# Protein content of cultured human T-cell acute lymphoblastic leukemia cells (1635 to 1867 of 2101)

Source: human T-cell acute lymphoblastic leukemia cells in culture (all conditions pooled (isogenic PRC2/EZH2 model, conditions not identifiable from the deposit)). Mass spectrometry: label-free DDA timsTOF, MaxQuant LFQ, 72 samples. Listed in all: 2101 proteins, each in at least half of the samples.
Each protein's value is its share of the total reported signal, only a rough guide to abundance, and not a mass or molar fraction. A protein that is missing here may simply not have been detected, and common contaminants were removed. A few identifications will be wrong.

| gene name | name | abundance (ppm) | detected in |
| --- | --- | --- | --- |
| CDC40 | Pre-mRNA-processing factor 17 | 54 | 66/72 |
| EPS15L1 | Epidermal growth factor receptor substrate 15-like 1 | 54 | 48/72 |
| NUP153 | Nuclear pore complex protein Nup153 | 54 | 64/72 |
| CNPY3 | Protein canopy homolog 3 | 54 | 54/72 |
| GIT1 | ARF GTPase-activating protein GIT1 | 54 | 59/72 |
| RBM12B | RNA-binding protein 12B | 54 | 38/72 |
| SELENOF | Selenoprotein F | 54 | 60/72 |
| NPTN | Neuroplastin | 54 | 51/72 |
| SUGP1 | SURP and G-patch domain-containing protein 1 | 54 | 54/72 |
| FLI1 | Friend leukemia integration 1 transcription factor | 54 | 66/72 |
| EIF4A2 | Eukaryotic initiation factor 4A-II | 53 | 72/72 |
| IDI1 | Isopentenyl-diphosphate Delta-isomerase 1 | 53 | 52/72 |
| CHORDC1 | Cysteine and histidine-rich domain-containing protein 1 | 53 | 69/72 |
| ERLIN2/ERLIN1 | Erlin-2 | 53 | 48/72 |
| ARFGAP1 | ADP-ribosylation factor GTPase-activating protein 1 | 53 | 39/72 |
| SEC16A | Protein transport protein Sec16A | 52 | 50/72 |
| SYMPK | Symplekin | 52 | 60/72 |
| EIF4G2 | Eukaryotic translation initiation factor 4 gamma 2 | 52 | 67/72 |
| UBQLN2 | Ubiquilin-2 | 52 | 48/72 |
| MORF4L2 | Mortality factor 4-like protein 2 | 52 | 36/72 |
| GTF2I | General transcription factor II-I | 52 | 59/72 |
| MAPRE2 | Microtubule-associated protein RP/EB family member 2 | 52 | 64/72 |
| KPNA1 | Importin subunit alpha-5 | 52 | 49/72 |
| KDM3B | Lysine-specific demethylase 3B | 52 | 52/72 |
| ZEB1/ZEB2 | Zinc finger E-box-binding homeobox 1 | 51 | 48/72 |
| PALS2 | Protein PALS2 | 51 | 49/72 |
| VPS37B | Vacuolar protein sorting-associated protein 37B | 51 | 53/72 |
| HEATR1 | HEAT repeat-containing protein 1 | 51 | 49/72 |
| USP9X/USP9Y | Ubiquitin carboxyl-terminal hydrolase 9X | 51 | 62/72 |
| ETHE1 | Persulfide dioxygenase ETHE1, mitochondrial | 50 | 55/72 |
| MSI2 | RNA-binding protein Musashi homolog 2 | 50 | 44/72 |
| DIABLO | Diablo IAP-binding mitochondrial protein | 50 | 67/72 |
| PPIL3 | Peptidyl-prolyl cis-trans isomerase-like 3 | 50 | 58/72 |
| TACO1 | Translational activator of cytochrome c oxidase 1 | 50 | 63/72 |
| BRD2 | Bromodomain-containing protein 2 | 50 | 49/72 |
| THOC5 | THO complex subunit 5 | 49 | 60/72 |
| PPP2CB/PPP2CA | Serine/threonine-protein phosphatase 2A catalytic subunit beta isoform | 49 | 52/72 |
| TRIP12 | E3 ubiquitin-protein ligase TRIP12 | 49 | 36/72 |
| DHX16 | Pre-mRNA-splicing factor ATP-dependent RNA helicase DHX16 | 49 | 41/72 |
| C9orf78 | Splicing factor C9orf78 | 49 | 55/72 |
| DNAJC13 | DnaJ homolog subfamily C member 13 | 49 | 53/72 |
| WDR46 | WD repeat-containing protein 46 | 49 | 50/72 |
| FECH | Ferrochelatase, mitochondrial | 49 | 56/72 |
| SPC24 | Kinetochore protein Spc24 | 49 | 68/72 |
| CCNT1 | Cyclin-T1 | 49 | 53/72 |
| ACSF3 | Malonate--CoA ligase ACSF3, mitochondrial | 48 | 56/72 |
| OSBPL8 | Oxysterol-binding protein-related protein 8 | 48 | 50/72 |
| VAV1 | Proto-oncogene vav | 48 | 61/72 |
| HUWE1 | E3 ubiquitin-protein ligase HUWE1 | 48 | 52/72 |
| WDR82 | WD repeat-containing protein 82 | 48 | 61/72 |
| ZNF512 | Zinc finger protein 512 | 48 | 49/72 |
| PIP4K2A/PIP4K2B | Phosphatidylinositol 5-phosphate 4-kinase type-2 alpha | 48 | 60/72 |
| NSMCE4A | Non-structural maintenance of chromosomes element 4 homolog A | 48 | 57/72 |
| MT1M/MT1X/MT1G/… | Metallothionein-1M | 47 | 55/72 |
| CLNS1A | Methylosome subunit pICln | 47 | 47/72 |
| DYRK1A | Dual specificity tyrosine-phosphorylation-regulated kinase 1A | 47 | 65/72 |
| CHMP6 | Charged multivesicular body protein 6 | 47 | 53/72 |
| GPR89A/GPR89B | Golgi pH regulator A | 47 | 39/72 |
| USP5 | Ubiquitin carboxyl-terminal hydrolase 5 | 47 | 51/72 |
| ETV6 | Transcription factor ETV6 | 46 | 62/72 |
| GGH | Gamma-glutamyl hydrolase | 46 | 59/72 |
| GADD45GIP1 | Large ribosomal subunit protein mL64 | 46 | 63/72 |
| EIF2B2 | Translation initiation factor eIF2B subunit beta | 46 | 43/72 |
| PITRM1 | Presequence protease, mitochondrial | 46 | 65/72 |
| LAS1L | Ribosomal biogenesis protein LAS1L | 46 | 39/72 |
| H6PD | GDH/6PGL endoplasmic bifunctional protein | 46 | 53/72 |
| GFM1 | Elongation factor G, mitochondrial | 45 | 51/72 |
| DDX27 | Probable ATP-dependent RNA helicase DDX27 | 45 | 49/72 |
| ATP13A1 | Endoplasmic reticulum transmembrane helix translocase | 45 | 53/72 |
| MRPL1 | Large ribosomal subunit protein uL1m | 45 | 59/72 |
| TMOD3 | Tropomodulin-3 | 45 | 41/72 |
| NRDC | Nardilysin | 45 | 64/72 |
| NDUFAF2 | NADH dehydrogenase [ubiquinone] 1 alpha subcomplex assembly factor 2 | 45 | 46/72 |
| EXOSC2 | Exosome complex component RRP4 | 45 | 69/72 |
| CRLF3 | Cytokine receptor-like factor 3 | 44 | 50/72 |
| ABCF1 | ATP-binding cassette sub-family F member 1 | 44 | 47/72 |
| LRBA | Lipopolysaccharide-responsive and beige-like anchor protein | 44 | 51/72 |
| MTCH2 | Mitochondrial carrier homolog 2 | 44 | 54/72 |
| UGP2 | UTP--glucose-1-phosphate uridylyltransferase | 44 | 57/72 |
| POLR2H | DNA-directed RNA polymerases I, II, and III subunit RPABC3 | 44 | 53/72 |
| CHD3 | Chromodomain-helicase-DNA-binding protein 3 | 44 | 58/72 |
| FERMT3 | Fermitin family homolog 3 | 44 | 44/72 |
| CAMK2B/CAMK2G | Calcium/calmodulin-dependent protein kinase type II subunit beta | 44 | 50/72 |
| VPS45 | Vacuolar protein sorting-associated protein 45 | 43 | 50/72 |
| THOC7 | THO complex subunit 7 | 43 | 48/72 |
| SMARCAD1 | SWI/SNF-related matrix-associated actin-dependent regulator of chromatin subfamily A containing DEAD/H box 1 | 43 | 63/72 |
| PCBP2 | Poly(rC)-binding protein 2 | 43 | 68/72 |
| LUZP1 | Leucine zipper protein 1 | 43 | 58/72 |
| CTDSPL2 | CTD small phosphatase-like protein 2 | 43 | 42/72 |
| URB2 | Unhealthy ribosome biogenesis protein 2 homolog | 43 | 46/72 |
| KIF2A | Kinesin-like protein KIF2A | 42 | 70/72 |
| NCAPG | Condensin complex subunit 3 | 42 | 65/72 |
| MMS19 | MMS19 nucleotide excision repair protein homolog | 42 | 51/72 |
| ZNF384 | Zinc finger protein 384 | 42 | 50/72 |
| HMGN5 | High mobility group nucleosome-binding domain-containing protein 5 | 42 | 47/72 |
| NUP107 | Nuclear pore complex protein Nup107 | 42 | 52/72 |
| PDCD4 | Programmed cell death protein 4 | 42 | 58/72 |
| CYFIP2 | Cytoplasmic FMR1-interacting protein 2 | 42 | 63/72 |
| TPP2 | Tripeptidyl-peptidase 2 | 42 | 69/72 |
| USP15 | Ubiquitin carboxyl-terminal hydrolase 15 | 42 | 62/72 |
| VEZF1 | Vascular endothelial zinc finger 1 | 41 | 52/72 |
| ATP6V1A | V-type proton ATPase catalytic subunit A | 41 | 46/72 |
| NDUFA6 | NADH dehydrogenase [ubiquinone] 1 alpha subcomplex subunit 6 | 41 | 47/72 |
| XPO5 | Exportin-5 | 41 | 53/72 |
| FTSJ3 | pre-rRNA 2'-O-ribose RNA methyltransferase FTSJ3 | 41 | 55/72 |
| FHIP2A | FHF complex subunit HOOK interacting protein 2A | 41 | 55/72 |
| ATP6V1B2/ATP6V1B1 | V-type proton ATPase subunit B, brain isoform | 41 | 46/72 |
| ACSS1 | Acetyl-coenzyme A synthetase 2-like, mitochondrial | 41 | 54/72 |
| EDF1 | Endothelial differentiation-related factor 1 | 41 | 48/72 |
| MEAF6 | Chromatin modification-related protein MEAF6 | 41 | 53/72 |
| MRPL47 | Large ribosomal subunit protein uL29m | 41 | 56/72 |
| MCTS1 | Malignant T-cell-amplified sequence 1 | 41 | 44/72 |
| CENPT | Centromere protein T | 41 | 45/72 |
| TIAL1 | Nucleolysin TIAR | 40 | 54/72 |
| MTA1 | Metastasis-associated protein MTA1 | 40 | 40/72 |
| OAT | Ornithine aminotransferase, mitochondrial | 40 | 49/72 |
| TSPYL5 | Testis-specific Y-encoded-like protein 5 | 40 | 58/72 |
| UBA6 | Ubiquitin-like modifier-activating enzyme 6 | 40 | 49/72 |
| PPP1R12A | Protein phosphatase 1 regulatory subunit 12A | 40 | 68/72 |
| RNMT | mRNA cap guanine-N(7) methyltransferase | 40 | 50/72 |
| RNF20 | E3 ubiquitin-protein ligase BRE1A | 40 | 48/72 |
| SRP54 | Signal recognition particle subunit SRP54 | 40 | 37/72 |
| CORO1C | Coronin-1C | 40 | 48/72 |
| NFS1 | Cysteine desulfurase | 39 | 56/72 |
| DHX30 | ATP-dependent RNA helicase DHX30 | 39 | 47/72 |
| ROCK1 | Rho-associated protein kinase 1 | 39 | 67/72 |
| STXBP2 | Syntaxin-binding protein 2 | 39 | 57/72 |
| TSFM | Elongation factor Ts, mitochondrial | 39 | 38/72 |
| RNH1 | Ribonuclease inhibitor | 39 | 56/72 |
| WDR33 | pre-mRNA 3' end processing protein WDR33 | 39 | 42/72 |
| NAA25 | N-alpha-acetyltransferase 25, NatB auxiliary subunit | 39 | 52/72 |
| DHX36 | ATP-dependent DNA/RNA helicase DHX36 | 39 | 61/72 |
| NUB1 | NEDD8 ultimate buster 1 | 39 | 43/72 |
| EBP | 3-beta-hydroxysteroid-Delta(8),Delta(7)-isomerase | 39 | 38/72 |
| PDIA5 | Protein disulfide-isomerase A5 | 39 | 53/72 |
| SRPRA | Signal recognition particle receptor subunit alpha | 39 | 55/72 |
| CERT1 | Ceramide transfer protein | 38 | 50/72 |
| KRI1 | Protein KRI1 homolog | 38 | 46/72 |
| CYB5A | Cytochrome b5 | 38 | 55/72 |
| DPF2 | Zinc finger protein ubi-d4 | 38 | 45/72 |
| SCAF11 | Protein SCAF11 | 38 | 39/72 |
| PSMD14 | 26S proteasome non-ATPase regulatory subunit 14 | 38 | 47/72 |
| ETFB | Electron transfer flavoprotein subunit beta | 38 | 54/72 |
| POLR2C | DNA-directed RNA polymerase II subunit RPB3 | 38 | 62/72 |
| VASP | Vasodilator-stimulated phosphoprotein | 38 | 58/72 |
| MAP4K4 | Mitogen-activated protein kinase kinase kinase kinase 4 | 38 | 50/72 |
| GSTZ1 | Maleylacetoacetate isomerase | 38 | 56/72 |
| NKTR | NK-tumor recognition protein | 38 | 59/72 |
| DNMT1 | DNA (cytosine-5)-methyltransferase 1 | 37 | 52/72 |
| DCTPP1 | dCTP pyrophosphatase 1 | 37 | 40/72 |
| CWC22 | Pre-mRNA-splicing factor CWC22 homolog | 37 | 38/72 |
| TOMM22 | Mitochondrial import receptor subunit TOM22 homolog | 37 | 39/72 |
| RRBP1 | Ribosome-binding protein 1 | 37 | 64/72 |
| ERGIC1 | Endoplasmic reticulum-Golgi intermediate compartment protein 1 | 37 | 47/72 |
| DDX10 | Probable ATP-dependent RNA helicase DDX10 | 37 | 48/72 |
| PPME1 | Protein phosphatase methylesterase 1 | 37 | 59/72 |
| NOMO1 | BOS complex subunit NOMO1 | 37 | 65/72 |
| ROCK2 | Rho-associated protein kinase 2 | 37 | 51/72 |
| ITPR1 | Inositol 1,4,5-trisphosphate-gated calcium channel ITPR1 | 37 | 48/72 |
| MTDH | Protein LYRIC | 36 | 59/72 |
| PGM2 | Phosphopentomutase | 36 | 61/72 |
| SH3KBP1 | SH3 domain-containing kinase-binding protein 1 | 36 | 56/72 |
| BACC1 | BPTF-associated chromatin complex component 1 | 36 | 64/72 |
| WTAP | Pre-mRNA-splicing regulator WTAP | 36 | 52/72 |
| COA4 | Cytochrome c oxidase assembly factor 4 homolog, mitochondrial | 36 | 59/72 |
| RBBP5 | Retinoblastoma-binding protein 5 | 36 | 49/72 |
| NSD2 | Histone-lysine N-methyltransferase NSD2 | 36 | 51/72 |
| UBR2 | E3 ubiquitin-protein ligase UBR2 | 36 | 45/72 |
| SMNDC1 | Survival of motor neuron-related-splicing factor 30 | 36 | 44/72 |
| SREK1 | Splicing regulatory glutamine/lysine-rich protein 1 | 36 | 58/72 |
| TUBGCP3 | Gamma-tubulin complex component 3 | 36 | 52/72 |
| NUP205 | Nuclear pore complex protein Nup205 | 36 | 44/72 |
| TKFC | Triokinase/FMN cyclase | 36 | 47/72 |
| ASPSCR1 | Tether containing UBX domain for GLUT4 | 35 | 45/72 |
| MRPS14 | Small ribosomal subunit protein uS14m | 35 | 53/72 |
| ALDH5A1 | Succinate-semialdehyde dehydrogenase, mitochondrial | 35 | 66/72 |
| GLUL | Glutamine synthetase | 35 | 41/72 |
| MOGS | Mannosyl-oligosaccharide glucosidase | 35 | 50/72 |
| DNM1L | Dynamin-1-like protein | 35 | 39/72 |
| ENPP4 | Bis(5'-adenosyl)-triphosphatase ENPP4 | 35 | 45/72 |
| GUK1 | Guanylate kinase | 35 | 46/72 |
| DHX29 | ATP-dependent RNA helicase DHX29 | 35 | 59/72 |
| GBF1 | Golgi-specific brefeldin A-resistance guanine nucleotide exchange factor 1 | 35 | 61/72 |
| UBE2N | Ubiquitin-conjugating enzyme E2 N | 35 | 41/72 |
| RFTN1 | Raftlin | 34 | 56/72 |
| PLRG1 | Pleiotropic regulator 1 | 34 | 52/72 |
| RPF2 | Ribosome production factor 2 homolog | 34 | 38/72 |
| OCIAD1 | OCIA domain-containing protein 1 | 34 | 44/72 |
| IMP3 | U3 small nucleolar ribonucleoprotein protein IMP3 | 34 | 37/72 |
| ACBD7 | Acyl-CoA-binding domain-containing protein 7 | 34 | 41/72 |
| ANKMY2 | Ankyrin repeat and MYND domain-containing protein 2 | 34 | 55/72 |
| P3H1 | Prolyl 3-hydroxylase 1 | 34 | 49/72 |
| TSN | Translin | 34 | 59/72 |
| PM20D2 | Xaa-Arg dipeptidase | 33 | 52/72 |
| SURF6 | Surfeit locus protein 6 | 33 | 44/72 |
| GIGYF2 | GRB10-interacting GYF protein 2 | 33 | 49/72 |
| HEXB | Beta-hexosaminidase subunit beta | 33 | 55/72 |
| ZFPL1 | Zinc finger protein-like 1 | 33 | 50/72 |
| RECQL | ATP-dependent DNA helicase Q1 | 33 | 58/72 |
| MRPL58 | Large ribosomal subunit protein mL62 | 33 | 59/72 |
| GLRX3 | Glutaredoxin-3 | 33 | 48/72 |
| DTYMK | Thymidylate kinase | 33 | 38/72 |
| PFKL | ATP-dependent 6-phosphofructokinase, liver type | 32 | 52/72 |
| GTF2B | Transcription initiation factor IIB | 32 | 62/72 |
| MYO9B | Unconventional myosin-IXb | 32 | 63/72 |
| DRG2 | Developmentally-regulated GTP-binding protein 2 | 32 | 46/72 |
| COPS6 | COP9 signalosome complex subunit 6 | 32 | 65/72 |
| NDUFS3 | NADH dehydrogenase [ubiquinone] iron-sulfur protein 3, mitochondrial | 32 | 43/72 |
| BECN1 | Beclin-1 | 32 | 56/72 |
| CUL2 | Cullin-2 | 32 | 63/72 |
| TBL1XR1 | F-box-like/WD repeat-containing protein TBL1XR1 | 32 | 41/72 |
| ANAPC7 | Anaphase-promoting complex subunit 7 | 32 | 40/72 |
| PELO | Protein pelota homolog | 31 | 50/72 |
| RAB2B | Ras-related protein Rab-2B | 31 | 54/72 |
| STAMBP | STAM-binding protein | 31 | 47/72 |
| SMS | Spermine synthase | 31 | 45/72 |
| PAXX | Protein PAXX | 31 | 52/72 |
| PLCG1 | 1-phosphatidylinositol 4,5-bisphosphate phosphodiesterase gamma-1 | 31 | 47/72 |
| ALCAM | CD166 antigen | 31 | 41/72 |
| POLR2I | DNA-directed RNA polymerase II subunit RPB9 | 30 | 55/72 |
| PHF3 | PHD finger protein 3 | 30 | 52/72 |
| GTF2E1 | General transcription factor IIE subunit 1 | 30 | 61/72 |
| DDAH2 | Putative hydrolase DDAH2 | 30 | 48/72 |
| ACYP1 | Acylphosphatase-1 | 30 | 51/72 |
| FDXR | NADPH:adrenodoxin oxidoreductase, mitochondrial | 30 | 45/72 |
| RNASEH2B | Ribonuclease H2 subunit B | 30 | 50/72 |
| RRP36 | Ribosomal RNA processing protein 36 homolog | 30 | 36/72 |
| NPLOC4 | Nuclear protein localization protein 4 homolog | 30 | 39/72 |
| TMED2 | Transmembrane emp24 domain-containing protein 2 | 30 | 41/72 |
| LAMTOR5 | Ragulator complex protein LAMTOR5 | 29 | 39/72 |
| NAA50 | N-alpha-acetyltransferase 50 | 29 | 51/72 |
| PRRC2C | Protein PRRC2C | 29 | 56/72 |
| GTPBP4 | GTP-binding protein 4 | 29 | 69/72 |